## SUGT1 – Protein SGT1 homolog in Macaca mulatta

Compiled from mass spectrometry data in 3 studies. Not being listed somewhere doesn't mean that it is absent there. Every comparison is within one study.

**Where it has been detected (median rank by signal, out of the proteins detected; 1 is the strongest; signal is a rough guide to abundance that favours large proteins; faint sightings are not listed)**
• hippocampus; rank 860 of 5800 (1 study)
• supramarginal gyrus; rank 1100 of 6200 (1 study)
• frontal pole; rank 1100 of 6000 (1 study)
• adrenal gland; rank 1300 of 7100 (1 study)
• hypothalamus; rank 1200 of 6100 (1 study)
• superior temporal gyrus; rank 1200 of 6000 (1 study)
• spleen; rank 1300 of 6400 (1 study)
• ovary; rank 1200 of 4400 (1 study)
• thymus; rank 1500 of 6800 (1 study)
• kidney; rank 1500 of 5900 (1 study)
• pituitary gland; rank 1700 of 7200 (1 study)
• stomach; rank 1600 of 6600 (1 study)
• entorhinal cortex; rank 790 of 1300 (1 study)
• aortic arch; rank 1600 of 4800 (1 study)
• fallopian tube; rank 1900 of 6400 (1 study)
• pancreas; rank 1700 of 5300 (1 study)
• ileocecum; rank 1700 of 5300 (1 study)
• seminal plasma; rank 970 of 1600 (1 study)
• liver; rank 1700 of 4900 (1 study)
• carotid artery; rank 1800 of 4500 (1 study)
• thyroid gland; rank 1900 of 5000 (1 study)
• heart; rank 1600 of 3300 (1 study)
• femoral artery; rank 1900 of 3500 (1 study)
• femoral vein; rank 1800 of 3300 (1 study)
• duodenum; rank 2500 of 5900 (1 study)
• cecum; rank 2700 of 6500 (1 study)
• facial skin; rank 2100 of 3400 (1 study)
• skin of back; rank 2700 of 5300 (1 study)
• uterus; rank 2600 of 4800 (1 study)
• lung; rank 3000 of 6200 (1 study)